**ATP5PD ATP synthase subunit d, mitochondrial, Felis catus [A0A5F5XKU1]**

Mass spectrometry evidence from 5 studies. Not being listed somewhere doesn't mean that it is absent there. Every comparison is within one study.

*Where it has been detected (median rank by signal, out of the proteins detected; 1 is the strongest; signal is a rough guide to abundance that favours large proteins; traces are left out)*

* heart [no. 53 of 530 (1 study)]
* skeletal muscle [no. 120 of 2100 (1 study)]
* oocytes [no. 170 of 3200 (1 study)]
* brain [no. 120 of 1300 (1 study)]
* renal cortex [no. 360 of 2600 (1 study)]
* renal medulla [no. 370 of 2400 (1 study)]
* connective tissue [no. 600 of 1800 (1 study)]